== At5g13590 (unknown protein) in Arabidopsis thaliana ==

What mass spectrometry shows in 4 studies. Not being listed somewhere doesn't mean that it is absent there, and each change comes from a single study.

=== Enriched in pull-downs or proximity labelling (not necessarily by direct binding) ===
• SPL-GFP anti-GFP pull-down vs input — anti-GFP pull-downs from nuclear extracts of induced inflorescences of Arabidopsis thaliana pSPL:SPL-GFP pAP1:AP1-GR ap1 cal plants at 9 days after induction vs nuclear extracts of induced inflorescences of Arabidopsis thaliana pSPL:SPL-GFP pAP1:AP1-GR ap1 cal plants at 9 days after induction — quantified only in SPL-GFP IP (n=4)
• GBPL3-TurboID-3HA pull-down vs wild-type control pull-down — streptavidin pull-downs from biotin-treated 7-day-old Arabidopsis thaliana seedlings — quantified only in GBPL3 bait (n=2)
• ACINUS-TurboID vs TurboID-YFP control — streptavidin pull-downs from 10-day-old Arabidopsis thaliana seedlings — 32x (n=3)
• ACINUSΔRSB-TurboID vs TurboID-YFP control — streptavidin pull-downs from 10-day-old Arabidopsis thaliana seedlings — 11x (n=3)
• RSB-TurboID pull-down vs YFP-TurboID control — streptavidin pull-downs from biotin-treated Arabidopsis thaliana seedlings expressing TurboID fusions — 2.7x (n=3)